# sodM (Superoxide dismutase [Mn/Fe] 2), Staphylococcus aureus

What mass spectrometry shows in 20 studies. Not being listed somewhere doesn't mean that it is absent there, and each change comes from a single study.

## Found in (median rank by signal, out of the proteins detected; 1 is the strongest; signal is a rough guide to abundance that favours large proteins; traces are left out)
  cultured cells — rank 420 of 1400 (19 studies, middle half 310 to 480)

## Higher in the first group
  monensin-resistant mutant 1 vs susceptible parent strain, in Staphylococcus aureus USA300 JE2 strains grown in Mueller-Hinton broth: 1.4x (n=2)
  monensin-resistant mutant 2 vs susceptible parent strain, in Staphylococcus aureus USA300 JE2 strains grown in Mueller-Hinton broth: 12x (n=2)
  monensin-resistant mutant 3 vs susceptible parent strain, in Staphylococcus aureus USA300 JE2 strains grown in Mueller-Hinton broth: 2x (n=2)
  monensin-resistant mutant 4 vs susceptible parent strain, in Staphylococcus aureus USA300 JE2 strains grown in Mueller-Hinton broth: 8.6x (n=2)
  3.13 µM I16 vs DMSO, exponential phase, in Staphylococcus aureus NCTC 8325 cultures in exponential growth phase: 1.5x (n=3)
  6 µM L15 (5 h) vs DMSO, in Staphylococcus aureus USA300 Lac (JE2) cells: 1.6x (n=4)
  6 h vs 3 h of growth, in cells of Staphylococcus aureus USA300 LAC grown in TSB: 1.7x (n=4)
  16 h vs 3 h of growth, in cells of Staphylococcus aureus USA300 LAC grown in TSB: 1.9x (n=4)
  16 h vs 3 h of growth, in secreted proteins from Staphylococcus aureus USA300 LAC cultures grown in TSB: 1.9x (n=4)

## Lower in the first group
  stp deletion vs wild type, in Staphylococcus aureus cultures exposed to acidic DMEM: 1.6x (n=4)
  ciprofloxacin-resistant vs ciprofloxacin-sensitive strain, both in TSB medium, in ciprofloxacin-resistant Staphylococcus aureus (strain NCTC 8325 background) vs ciprofloxacin-sensitive Staphylococcus aureus (strain NCTC 8325 background): 2.2x (n=3)
  growth in milk vs growth on BHI, in Staphylococcus aureus JE2 (MRSA) cultures grown on agar: 7.1x (n=5)
  growth in milk vs growth on bovine serum, in Staphylococcus aureus JE2 (MRSA) cultures grown on agar: 5.2x (n=5)